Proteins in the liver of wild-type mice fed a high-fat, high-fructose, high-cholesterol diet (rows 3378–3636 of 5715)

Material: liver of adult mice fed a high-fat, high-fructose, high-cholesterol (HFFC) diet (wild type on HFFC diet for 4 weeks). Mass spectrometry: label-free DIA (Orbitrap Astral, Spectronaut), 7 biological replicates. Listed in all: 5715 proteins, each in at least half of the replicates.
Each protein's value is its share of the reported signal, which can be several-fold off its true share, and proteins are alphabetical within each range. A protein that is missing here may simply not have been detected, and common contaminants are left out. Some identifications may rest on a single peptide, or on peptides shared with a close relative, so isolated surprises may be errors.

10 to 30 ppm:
symbol	accession	name
Abcc3	B2RX12	ATP-binding cassette sub-family C member 3
Acat2	Q8CAY6	Acetyl-CoA acetyltransferase, cytosolic
Acbd3	Q8BMP6	Golgi resident protein GCP60
Acot3	Q9QYR7	Acyl-coenzyme A thioesterase 3
Acp2	P24638	Lysosomal acid phosphatase
Acsl4	Q9QUJ7	Long-chain-fatty-acid--CoA ligase 4
Adck5	Q80V03	Uncharacterized aarF domain-containing protein kinase 5
Agfg1	Q8K2K6	Arf-GAP domain and FG repeat-containing protein 1
Agk	Q9ESW4	Acylglycerol kinase, mitochondrial
Ahcyl1	Q80SW1	S-adenosylhomocysteine hydrolase-like protein 1
Aif1	O70200	Allograft inflammatory factor 1
Akr1c20	Q8VC77	Akr1c20 protein
Aldoa	P05064	Fructose-bisphosphate aldolase A
Angptl6	Q8R0Z6	Angiopoietin-related protein 6
Ankfy1	Q810B6	Rabankyrin-5
Apod	P51910	Apolipoprotein D
Apon	G3X9D6	Apolipoprotein N
Ascc3	E9PZJ8	Activating signal cointegrator 1 complex subunit 3
Atg16l1	Q8C0J2	Autophagy-related protein 16-1
Atg4b	Q8BGE6	Cysteine protease ATG4B
Atp6v1e1	P50518	V-type proton ATPase subunit E 1
Atrx	Q61687	Transcriptional regulator ATRX
Baiap2l1	Q9DBJ3	BAR/IMD domain-containing adapter protein 2-like 1
Bax	Q07813	Apoptosis regulator BAX
Bcas2	Q9D287	Pre-mRNA-splicing factor SPF27
Bckdk	O55028	Branched-chain alpha-ketoacid dehydrogenase kinase
Bdh2	Q8JZV9	Dehydrogenase/reductase SDR family member 6
Birc6	O88738	Dual E2 ubiquitin-conjugating enzyme/E3 ubiquitin-protein ligase BIRC6
Bloc1s1	O55102	Biogenesis of lysosome-related organelles complex 1 subunit 1
Bloc1s5	Q8R015	Biogenesis of lysosome-related organelles complex 1 subunit 5
Borcs8	Q9D6Y4	BLOC-1-related complex subunit 8
Brcc3	P46737	Lys-63-specific deubiquitinase BRCC36
Brk1	Q91VR8	Protein BRICK1
C1qb	P14106	Complement C1q subcomponent subunit B
C1s1	Q8CG14	Complement C1s-1 subcomponent
C8b	Q8BH35	Complement component C8 beta chain
Card6	E9PWH2	Caspase recruitment domain family, member 6
Cars2	Q8BYM8	Probable cysteine--tRNA ligase, mitochondrial
Ccdc12	Q8R344	Coiled-coil domain-containing protein 12
Ccdc134	Q8C7V8	Coiled-coil domain-containing protein 134
Cd300lg	Q1ERP8	CMRF35-like molecule 9
Cd302	Q9DCG2	CD302 antigen
Cd9	P40240	CD9 antigen
Cdk5	P49615	Cyclin-dependent kinase 5
Cdk6	Q64261	Cyclin-dependent kinase 6
Cdkn2aip	Q8BI72	CDKN2A-interacting protein
Cfhr4	E9Q8B5	Complement factor H-related 4
Cggbp1	Q8BHG9	CGG triplet repeat-binding protein 1
Cherp	Q8CGZ0	Calcium homeostasis endoplasmic reticulum protein
Cog2	Q921L5	Conserved oligomeric Golgi complex subunit 2
Cog5	Q8C0L8	Conserved oligomeric Golgi complex subunit 5
Commd1	Q8K4M5	COMM domain-containing protein 1
Commd8	Q9CZG3	COMM domain-containing protein 8
Cops7b	Q8BV13	COP9 signalosome complex subunit 7b
Coq4	Q8BGB8	Ubiquinone biosynthesis protein COQ4 homolog, mitochondrial
Cpsf1	Q9EPU4	Cleavage and polyadenylation specificity factor subunit 1
Cr1l	Q64735	Complement component receptor 1-like protein
Crip1	P63254	Cysteine-rich protein 1
Csnk2a2	O54833	Casein kinase II subunit alpha'
Cstf3	Q99LI7	Cleavage stimulation factor subunit 3
Ctsh	P49935	Pro-cathepsin H
Ctso	Q8BM88	Cathepsin O
Cux1	P53564	Homeobox protein cut-like 1
Cyp3a44	Q9EQW4	Cytochrome P450 3A
Dars2	Q8BIP0	Aspartate--tRNA ligase, mitochondrial
Dctn4	Q8CBY8	Dynactin subunit 4
Dcun1d1	Q9QZ73	DCN1-like protein 1
Ddx39a	Q8VDW0	ATP-dependent RNA helicase DDX39A
Dmac2l	Q9CRA7	ATP synthase subunit s, mitochondrial
Dmxl1	Q6PNC0	DmX-like protein 1
Dnajc25	A2ALW5	DnaJ homolog subfamily C member 25
Dolpp1	Q9JMF7	Dolichyldiphosphatase 1
Dpagt1	P42867	UDP-N-acetylglucosamine--dolichyl-phosphate N-acetylglucosaminephosphotransferase
Dph5	Q9CWQ0	Diphthine methyl ester synthase
Dpp9	Q8BVG4	Dipeptidyl peptidase 9
Dpy30	Q99LT0	Protein dpy-30 homolog
Eef1a2	P62631	Elongation factor 1-alpha 2
Eef1akmt1	Q9CY45	EEF1A lysine methyltransferase 1
Eif2d	Q61211	Eukaryotic translation initiation factor 2D
Eif4ebp2	P70445	Eukaryotic translation initiation factor 4E-binding protein 2
Elmod2	Q8BGF6	ELMO domain-containing protein 2
Emc10	Q3TAS6	ER membrane protein complex subunit 10
Emilin1	Q99K41	EMILIN-1
Eml4	Q3UMY5	Echinoderm microtubule-associated protein-like 4
Eras	Q7TN89	GTPase ERas
Etfrf1	Q91V16	Electron transfer flavoprotein regulatory factor 1
Exoc2	Q9D4H1	Exocyst complex component 2
Exoc7	O35250	Exocyst complex component 7
Exosc7	Q9D0M0	Exosome complex exonuclease RRP42
F11r	O88792	Junctional adhesion molecule A
Fam25a	Q8CF02	Protein FAM25A
Fbxo3	Q9DC63	F-box only protein 3
Fbxo7	Q3U7U3	F-box only protein 7
Fen1	P39749	Flap endonuclease 1
Fkbp9	Q9Z247	Peptidyl-prolyl cis-trans isomerase FKBP9
Fmo2	Q8K2I3	Dimethylaniline monooxygenase [N-oxide-forming] 2
Fmo9	Q8C116	Flavin-containing monooxygenase
Fyco1	Q8VDC1	FYVE and coiled-coil domain-containing protein 1
Gabarap	Q9DCD6	Gamma-aminobutyric acid receptor-associated protein
Galnt2	Q6PB93	Polypeptide N-acetylgalactosaminyltransferase 2
Gatb	Q99JT1	Glutamyl-tRNA(Gln) amidotransferase subunit B, mitochondrial
Gng10	Q9CXP8	Guanine nucleotide-binding protein G(I)/G(S)/G(O) subunit gamma-10
Gpaa1	Q9WTK3	GPI-anchor transamidase component GPAA1
Gpat4	Q8K2C8	Glycerol-3-phosphate acyltransferase 4
Gpkow	Q56A08	G-patch domain and KOW motifs-containing protein
Grcc10	O35127	Protein C10
Grsf1	Q8C5Q4	G-rich sequence factor 1
Gsk3b	Q9WV60	Glycogen synthase kinase-3 beta
Gtf2b	P62915	Transcription initiation factor IIB
Gtf3c4	Q8BMQ2	General transcription factor 3C polypeptide 4
Hdac1	O09106	Histone deacetylase 1
Hip1r	Q9JKY5	Huntingtin-interacting protein 1-related protein
Hook2	Q7TMK6	Protein Hook homolog 2
Ifi27l2b	Q8VC49	Interferon alpha-inducible protein 27-like protein 2B
Ilrun	Q3TT38	Protein ILRUN
Impa2	Q91UZ5	Inositol monophosphatase 2
Ipo4	Q8VI75	Importin-4
Ipo9	Q91YE6	Importin-9
Jagn1	Q5XKN4	Protein jagunal homolog 1
Kif21a	Q9QXL2	Kinesin-like protein KIF21A
Kpna6	O35345	Importin subunit alpha-7
Lamtor1	Q9CQ22	Ragulator complex protein LAMTOR1
Lcmt1	A2RTH5	Leucine carboxyl methyltransferase 1
Ldhb	P16125	L-lactate dehydrogenase B chain
Lims2	Q91XD2	LIM and senescent cell antigen-like-containing domain protein 2
Lman2l	P59481	VIP36-like protein
Magix	Q4KL35	PDZ domain-containing protein MAGIX
Man1a2	P39098	Mannosyl-oligosaccharide 1,2-alpha-mannosidase IB
Manba	Q8K2I4	Beta-mannosidase
Map7	O88735	Ensconsin
Mapre2	Q8R001	Microtubule-associated protein RP/EB family member 2
Mcrip2	Q9CQB2	MAPK regulated corepressor interacting protein 2
Mettl9	Q9EPL4	Protein-L-histidine N-pros-methyltransferase
Mgam	A0A571BF69	Sucrase-isomaltase, intestinal
Mlx	O08609	Max-like protein X
Mme	Q61391	Neprilysin
Mms19	Q9D071	MMS19 nucleotide excision repair protein homolog
Mpdz	Q8VBX6	Multiple PDZ domain protein
Mrpl23	O35972	Large ribosomal subunit protein uL23m
Mrpl55	Q9CZ83	Large ribosomal subunit protein mL55
Myo1d	Q5SYD0	Unconventional myosin-Id
Myorg	Q69ZQ1	Myogenesis-regulating glycosidase
Naa16	Q9DBB4	N-alpha-acetyltransferase 16, NatA auxiliary subunit
Ndufaf7	Q9CWG8	Protein arginine methyltransferase NDUFAF7, mitochondrial
Nectin2	P32507	Nectin-2
Nmnat1	Q9EPA7	Nicotinamide/nicotinic acid mononucleotide adenylyltransferase 1
Nop16	Q9CPT5	Nucleolar protein 16
Npl	Q9DCJ9	N-acetylneuraminate lyase
Nt5e	Q61503	5'-nucleotidase
Nup210	Q9QY81	Nuclear pore membrane glycoprotein 210
Nup214	Q80U93	Nuclear pore complex protein Nup214
Nup35	Q8R4R6	Nucleoporin NUP35
Nup88	Q8CEC0	Nuclear pore complex protein Nup88
Otud6b	Q8K2H2	Deubiquitinase OTUD6B
Pafah1b3	Q61205	Platelet-activating factor acetylhydrolase IB subunit alpha1
Pcna	P17918	Proliferating cell nuclear antigen
Pdcd2	P46718	Programmed cell death protein 2
Pdcd5	P56812	Programmed cell death protein 5
Pfdn5	Q9WU28	Prefoldin subunit 5
Pggt1b	Q8BUY9	Geranylgeranyl transferase type-1 subunit beta
Phactr4	Q501J7	Phosphatase and actin regulator 4
Phldb2	Q8K1N2	Pleckstrin homology-like domain family B member 2
Pip4k2c	Q91XU3	Phosphatidylinositol 5-phosphate 4-kinase type-2 gamma
Pkp4	Q68FH0	Plakophilin-4
Plcg1	Q62077	1-phosphatidylinositol 4,5-bisphosphate phosphodiesterase gamma-1
Plekha5	E9Q6H8	Pleckstrin homology domain containing, family A member 5
Plekha7	Q3UIL6	Pleckstrin homology domain-containing family A member 7
Poglut3	G5E897	Protein O-glucosyltransferase 3
Poldip3	Q8BG81	Polymerase delta-interacting protein 3
Ppfibp1	Q8C8U0	Liprin-beta-1
Prmt5	Q8CIG8	Protein arginine N-methyltransferase 5
Prox1	P48437	Prospero homeobox protein 1
Prp4k	Q61136	Serine/threonine-protein kinase PRP4 homolog
Prpf4	Q9DAW6	U4/U6 small nuclear ribonucleoprotein Prp4
Prune1	Q8BIW1	Exopolyphosphatase PRUNE1
Prxl2b	Q9DB60	Prostamide/prostaglandin F synthase
Psip1	Q99JF8	PC4 and SFRS1-interacting protein
Psme3ip1	Q91WE2	PSME3-interacting protein
Ptprc	P06800	Receptor-type tyrosine-protein phosphatase C
Q6PIU9	Q6PIU9	Uncharacterized protein FLJ45252 homolog
Q9D9H8	Q9D9H8	Mitochondrial protein C2orf69 homolog
Qpctl	Q8BH73	Glutaminyl-peptide cyclotransferase-like protein
Qrsl1	Q9CZN8	Glutamyl-tRNA(Gln) amidotransferase subunit A, mitochondrial
Rab3ip	Q68EF0	Rab-3A-interacting protein
Rab4b	Q91ZR1	Ras-related protein Rab-4B
Rabgap1l	A6H6A9	Rab GTPase-activating protein 1-like
Rala	P63321	Ras-related protein Ral-A
Ralgapa2	A3KGS3	Ral GTPase-activating protein subunit alpha-2
Rcc2	Q8BK67	Protein RCC2
Rdh10	Q8VCH7	Retinol dehydrogenase 10
Relch	Q148V7	RAB11-binding protein RELCH
Rhag	Q9QUT0	Ammonium transporter Rh type A
Rhbg	Q8BUX5	Ammonium transporter Rh type B
Rilp	Q5ND29	Rab-interacting lysosomal protein
Rimoc1	Q8BR90	RAB7A-interacting MON1-CCZ1 complex subunit 1
Rmnd1	Q8CI78	Required for meiotic nuclear division protein 1 homolog
Rmnd5a	Q80YQ8	E3 ubiquitin-protein ligase RMND5A
Rnf114	Q9ET26	E3 ubiquitin-protein ligase RNF114
Rnf141	Q99MB7	RING finger protein 141
Rrp9	Q91WM3	U3 small nucleolar RNA-interacting protein 2
Safb	D3YXK2	Scaffold attachment factor B1
Sap18	O55128	Histone deacetylase complex subunit SAP18
Sars2	Q9JJL8	Serine--tRNA ligase, mitochondrial
Scrib	Q80U72	Protein scribble homolog
Scyl2	Q8CFE4	SCY1-like protein 2
Sdhaf4	Q8BTE0	Succinate dehydrogenase assembly factor 4, mitochondrial
Sdr39u1	Q5M8N4	Epimerase family protein SDR39U1
Sec24b	Q80ZX0	SEC24 homolog B, COPII coat complex component
Serhl	Q9EPB5	Serine hydrolase-like protein
Serpinb6	Q60854	Serpin B6
Sgpp1	Q9JI99	Sphingosine-1-phosphate phosphatase 1
Sh3glb1	Q9JK48	Endophilin-B1
Sigirr	Q9JLZ8	Single Ig IL-1-related receptor
Sil1	Q9EPK6	Nucleotide exchange factor SIL1
Slc10a5	Q5PT54	Sodium/bile acid cotransporter 5
Slc16a2	O70324	Monocarboxylate transporter 8
Slc1a2	P43006	Excitatory amino acid transporter 2
Slc30a9	Q5IRJ6	Proton-coupled zinc antiporter SLC30A9, mitochondrial
Slc43a1	Q8BSM7	Large neutral amino acids transporter small subunit 3
Slc44a4	Q91VA1	Choline transporter-like protein 4
Slk	O54988	STE20-like serine/threonine-protein kinase
Slu7	Q8BHJ9	Pre-mRNA-splicing factor SLU7
Smpdl3a	P70158	Cyclic GMP-AMP phosphodiesterase SMPDL3A
Snrnp40	Q6PE01	U5 small nuclear ribonucleoprotein 40 kDa protein
Snrpc	Q62241	U1 small nuclear ribonucleoprotein C
Snw1	Q9CSN1	SNW domain-containing protein 1
Snx7	Q9CY18	Sorting nexin-7
Srsf11	Q3UIX4	Serine and arginine-rich splicing factor 11
Ssu72	Q9CY97	RNA polymerase II subunit A C-terminal domain phosphatase SSU72
St3gal4	Q91Y74	CMP-N-acetylneuraminate-beta-galactosamide-alpha-2,3-sialyltransferase 4
St3gal5	O88829	Lactosylceramide alpha-2,3-sialyltransferase
Stk38	Q91VJ4	Serine/threonine-protein kinase 38
Sumf1	Q8R0F3	Formylglycine-generating enzyme
Svil	Q8K4L3	Supervillin
Swi5	Q8K3D3	DNA repair protein SWI5 homolog
Sympk	Q80X82	Symplekin
Tap2	P36371	Antigen peptide transporter 2
Tex2	Q6ZPJ0	Testis-expressed protein 2
Thrsp	Q62264	Thyroid hormone-inducible hepatic protein
Thyn1	Q91YJ3	Thymocyte nuclear protein 1
Timm29	Q8BGX2	Mitochondrial import inner membrane translocase subunit Tim29
Tinagl1	Q99JR5	Tubulointerstitial nephritis antigen-like
Tmed2	Q9R0Q3	Transmembrane emp24 domain-containing protein 2
Tmem126b	Q9D1R1	Complex I assembly factor TMEM126B, mitochondrial
Tmem256	Q5F285	Transmembrane protein 256
Tmem38b	Q9DAV9	Trimeric intracellular cation channel type B
Top3b	Q9Z321	DNA topoisomerase 3-beta-1
Trafd1	Q3UDK1	TRAF-type zinc finger domain-containing protein 1
Trappc8	A0A286YCX6	Trafficking protein particle complex 8
Triobp	Q99KW3	TRIO and F-actin-binding protein
Tusc2	Q9WVF8	Tumor suppressor candidate 2
Txlng	Q8BHN1	Gamma-taxilin
Ube2l6	Q9QZU9	Ubiquitin/ISG15-conjugating enzyme E2 L6
Ube4b	Q9ES00	Ubiquitin conjugation factor E4 B
Uqcc2	Q9CQY6	Ubiquinol-cytochrome c reductase complex assembly factor 2
Wdr48	Q8BH57	WD repeat-containing protein 48
Wdr81	Q5ND34	WD repeat-containing protein 81
Xpot	Q9CRT8	Exportin-T
Znfx1	Q8R151	NFX1-type zinc finger-containing protein 1